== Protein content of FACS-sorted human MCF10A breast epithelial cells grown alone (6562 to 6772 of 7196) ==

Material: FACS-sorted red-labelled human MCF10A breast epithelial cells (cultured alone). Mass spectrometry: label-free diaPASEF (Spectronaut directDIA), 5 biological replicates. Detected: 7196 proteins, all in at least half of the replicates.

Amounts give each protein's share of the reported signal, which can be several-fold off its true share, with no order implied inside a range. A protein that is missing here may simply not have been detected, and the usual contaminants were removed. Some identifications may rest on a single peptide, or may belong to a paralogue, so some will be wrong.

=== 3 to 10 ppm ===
AFTPH (Aftiphilin); ALKBH1 (Nucleic acid dioxygenase ALKBH1); ALS2CL (ALS2 C-terminal-like protein); AMOTL1 (Angiomotin-like protein 1); AP5B1 (AP-5 complex subunit beta-1); ASAP2 (Arf-GAP with SH3 domain, ANK repeat and PH domain-containing protein 2); ASXL2 (Putative Polycomb group protein ASXL2); ATAD2B (ATPase family AAA domain-containing protein 2B); ATF7 (Cyclic AMP-dependent transcription factor ATF-7); ATP1A3 (Sodium/potassium-transporting ATPase subunit alpha-3); ATP8B1 (Phospholipid-transporting ATPase IC); AURKA (Aurora kinase A).
AURKB (Aurora kinase B); BBS7 (BBSome complex member BBS7); BEND3 (BEN domain-containing protein 3); BICD1 (Protein bicaudal D homolog 1); BRF1 (Transcription factor IIIB 90 kDa subunit); BRWD1 (Bromodomain and WD repeat-containing protein 1); C1GALT1C1 (C1GALT1-specific chaperone 1); C1orf50 (Uncharacterized protein C1orf50); CA9 (Carbonic anhydrase 9); CACUL1 (CDK2-associated and cullin domain-containing protein 1); CCDC146 (Coiled-coil domain-containing protein 146); CCNL1 (Cyclin-L1).
CCP110 (Centriolar coiled-coil protein of 110 kDa); CDPF1 (Cysteine-rich DPF motif domain-containing protein 1); CEBPA (CCAAT/enhancer-binding protein alpha); CEMIP2 (Cell surface hyaluronidase CEMIP2); CENPA (Histone H3-like centromeric protein A); CENPH (Centromere protein H); CHTF18 (Chromosome transmission fidelity protein 18 homolog); CINP (Cyclin-dependent kinase 2-interacting protein); CLSTN1 (Calsyntenin-1); CNKSR1 (Connector enhancer of kinase suppressor of ras 1); CNNM4 (Metal transporter CNNM4); COA8 (Cytochrome c oxidase assembly factor 8).
COL4A5 (Collagen alpha-5(IV) chain); CRAT (Carnitine O-acetyltransferase); CREBBP (CREB-binding protein); CWF19L2 (CWF19-like protein 2); DALRD3 (DALR anticodon-binding domain-containing protein 3); DDX60 (Probable ATP-dependent RNA helicase DDX60); DEPDC5 (GATOR1 complex protein DEPDC5); DGKZ (Diacylglycerol kinase zeta); DNAJC14 (DnaJ homolog subfamily C member 14); DUS4L (tRNA-dihydrouridine(20a/20b) synthase [NAD(P)+]-like); EIF4EBP1 (Eukaryotic translation initiation factor 4E-binding protein 1); EIF5A2 (Eukaryotic translation initiation factor 5A-2).
ELAC1 (Zinc phosphodiesterase ELAC protein 1); ELMO2 (Engulfment and cell motility protein 2); ENGASE (Cytosolic endo-beta-N-acetylglucosaminidase); EPHB3 (Ephrin type-B receptor 3); FAM110C (Protein FAM110C); FAM111A (Serine protease FAM111A); FAM98C (Protein FAM98C); FEM1B (Protein fem-1 homolog B); FKRP (Ribitol 5-phosphate transferase FKRP); FZR1 (Fizzy-related protein homolog); GAN (Gigaxonin); GBA2 (Non-lysosomal glucosylceramidase).
GEN1 (Flap endonuclease GEN homolog 1); GINS1 (DNA replication complex GINS protein PSF1); GMNN (Geminin); GON4L (GON-4-like protein); GORAB (RAB6-interacting golgin); GPATCH11 (G patch domain-containing protein 11); GPBP1L1 (Vasculin-like protein 1); GSE1 (Genetic suppressor element 1); GTF3C6 (General transcription factor 3C polypeptide 6); HLA-F (HLA class I histocompatibility antigen, alpha chain F); HMGCR (3-hydroxy-3-methylglutaryl-coenzyme A reductase); HPS5 (BLOC-2 complex member HPS5).
IFT140 (Intraflagellar transport protein 140 homolog); IGSF3 (Immunoglobulin superfamily member 3); ING3 (Inhibitor of growth protein 3); INO80B (INO80 complex subunit B); JAK1 (Tyrosine-protein kinase JAK1); JPH2 (Junctophilin-2); KANSL3 (KAT8 regulatory NSL complex subunit 3); KATNAL1 (Katanin p60 ATPase-containing subunit A-like 1); KDM6A (Lysine-specific demethylase 6A); KIF22 (Kinesin-like protein KIF22); KLHL11 (Kelch-like protein 11); KMT2B (Histone-lysine N-methyltransferase 2B).
KMT2D (Histone-lysine N-methyltransferase 2D); LEPROT (Leptin receptor gene-related protein); LRCH4 (Leucine-rich repeat and calponin homology domain-containing protein 4); LRP10 (Low-density lipoprotein receptor-related protein 10); MASTL (Serine/threonine-protein kinase greatwall); MBD4 (Methyl-CpG-binding domain protein 4); MBTPS2 (Membrane-bound transcription factor site-2 protease); MCC (Colorectal mutant cancer protein); MCRIP1 (Mapk-regulated corepressor-interacting protein 1); MCRIP2 (MAPK regulated corepressor interacting protein 2); MCTP2 (Multiple C2 and transmembrane domain-containing protein 2); MIB1 (E3 ubiquitin-protein ligase MIB1).
MIER2 (Mesoderm induction early response protein 2); MIF4GD (MIF4G domain-containing protein); MIGA1 (Mitoguardin 1); MSANTD2 (Myb/SANT-like DNA-binding domain-containing protein 2); MT-ATP8 (ATP synthase F(0) complex subunit 8); MT1F (Metallothionein-1F); MTCL1 (Microtubule cross-linking factor 1); MTFR1 (Mitochondrial fission regulator 1); MTMR12 (Myotubularin-related protein 12); NAGPA (N-acetylglucosamine-1-phosphodiester alpha-N-acetylglucosaminidase); NCAPD3 (Condensin-2 complex subunit D3); NCOA7 (Nuclear receptor coactivator 7).
NDUFAB1 (Acyl carrier protein, mitochondrial); NECAB1 (N-terminal EF-hand calcium-binding protein 1); NEURL4 (Neuralized-like protein 4); NGEF (Ephexin-1); NIPA1 (Magnesium transporter NIPA1); NKIRAS1 (NF-kappa-B inhibitor-interacting Ras-like protein 1); NOCT (Nocturnin); NR4A3 (Nuclear receptor subfamily 4 group A member 3); NUDT18 (8-oxo-dGDP phosphatase NUDT18); PCGF6 (Polycomb group RING finger protein 6); PCLAF (PCNA-associated factor); PCNT (Pericentrin).
PDE7A (High affinity 3',5'-cyclic-AMP phosphodiesterase 7A); PEAK1 (Inactive tyrosine-protein kinase PEAK1); PEX13 (Peroxisomal membrane protein PEX13); PEX26 (Peroxisome assembly protein 26); PHACTR2 (Phosphatase and actin regulator 2); PIBF1 (Progesterone-induced-blocking factor 1); PIGA (Phosphatidylinositol N-acetylglucosaminyltransferase subunit A); PIK3CD (Phosphatidylinositol 4,5-bisphosphate 3-kinase catalytic subunit delta isoform); PIP5K1C (Phosphatidylinositol 4-phosphate 5-kinase type-1 gamma); PJA2 (E3 ubiquitin-protein ligase Praja-2); PLAUR (Urokinase plasminogen activator surface receptor); POLR2I (DNA-directed RNA polymerase II subunit RPB9).
POLRMT (DNA-directed RNA polymerase, mitochondrial); POMP (Proteasome maturation protein); PPP1R12C (Protein phosphatase 1 regulatory subunit 12C); PRXL2B (Prostamide/prostaglandin F synthase); PTS (6-pyruvoyl tetrahydrobiopterin synthase); PTTG1 (Securin); PYROXD1 (Pyridine nucleotide-disulfide oxidoreductase domain-containing protein 1); RAB28 (Ras-related protein Rab-28); RAD18 (E3 ubiquitin-protein ligase RAD18); RASA3 (Ras GTPase-activating protein 3); RECQL4 (ATP-dependent DNA helicase Q4); REPS2 (RalBP1-associated Eps domain-containing protein 2).
RERE (Arginine-glutamic acid dipeptide repeats protein); RHPN2P1/RHPN2 (Putative rhophilin-2-like protein RHPN2P1); RIN3 (Ras and Rab interactor 3); RNF121 (E3 ubiquitin ligase RNF121); RNF170 (E3 ubiquitin-protein ligase RNF170); ROBO1 (Roundabout homolog 1); RUFY3 (Protein RUFY3); SAMD4B (Protein Smaug homolog 2); SAMD8 (Sphingomyelin synthase-related protein 1); SBF2 (Myotubularin-related protein 13); SECISBP2 (Selenocysteine insertion sequence-binding protein 2); SEMA3C (Semaphorin-3C).
SERGEF (Secretion-regulating guanine nucleotide exchange factor); SETD2 (Histone-lysine N-methyltransferase SETD2); SH3TC1 (SH3 domain and tetratricopeptide repeat-containing protein 1); SHB (SH2 domain-containing adapter protein B); SIPA1 (Signal-induced proliferation-associated protein 1); SLC23A2 (Solute carrier family 23 member 2); SLC5A6 (Sodium-dependent multivitamin transporter); SLC9A7 (Sodium/hydrogen exchanger 7); SMIM12 (Small integral membrane protein 12); SNAP47 (Synaptosomal-associated protein 47); SNAPIN (SNARE-associated protein Snapin); SNX11 (Sorting nexin-11).
SREBF1 (Sterol regulatory element-binding protein 1); SREBF2 (Sterol regulatory element-binding protein 2); SRSF8 (Serine/arginine-rich splicing factor 8); SUPT3H (Transcription initiation protein SPT3 homolog); SUPT7L (STAGA complex 65 subunit gamma); TBC1D13 (TBC1 domain family member 13); TBC1D8 (TBC1 domain family member 8); TCEAL5/TCEAL6/TCEAL3 (Transcription elongation factor A protein-like 5); TDP2 (Tyrosyl-DNA phosphodiesterase 2); TENM3 (Teneurin-3); TFAP4 (Transcription factor AP-4); TFPI (Tissue factor pathway inhibitor).
TIMP2 (Metalloproteinase inhibitor 2); TM7SF2 (Delta(14)-sterol reductase TM7SF2); TNFRSF6B (Tumor necrosis factor receptor superfamily member 6B); TNIK (TRAF2 and NCK-interacting protein kinase); TP73 (Tumor protein p73); TPRN (Taperin); TRAF3 (TNF receptor-associated factor 3); TRIM22 (E3 ubiquitin-protein ligase TRIM22); TRIM7 (E3 ubiquitin-protein ligase TRIM7); TSPAN13 (Tetraspanin-13); TTC8 (Tetratricopeptide repeat protein 8); TXN2 (Thioredoxin, mitochondrial).
TYW3 (tRNA wybutosine-synthesizing protein 3 homolog); UBE2B (Ubiquitin-conjugating enzyme E2 B); UBE3B (Ubiquitin-protein ligase E3B); UPF3A (Regulator of nonsense transcripts 3A); URGCP (Up-regulator of cell proliferation); USP20 (Ubiquitin carboxyl-terminal hydrolase 20); VEZT (Vezatin); VHL (von Hippel-Lindau disease tumor suppressor); WDR73 (Integrator complex assembly factor WDR73); ZBTB38 (Zinc finger and BTB domain-containing protein 38); ZBTB44 (Zinc finger and BTB domain-containing protein 44); ZFYVE9 (Zinc finger FYVE domain-containing protein 9).
ZMYM1 (Zinc finger MYM-type protein 1); ZNF106 (Zinc finger protein 106); ZNF121 (Zinc finger protein 121); ZNF316 (Zinc finger protein 316); ZNF516 (Zinc finger protein 516); ZNF574 (Zinc finger protein 574); ZNF629 (Zinc finger protein 629).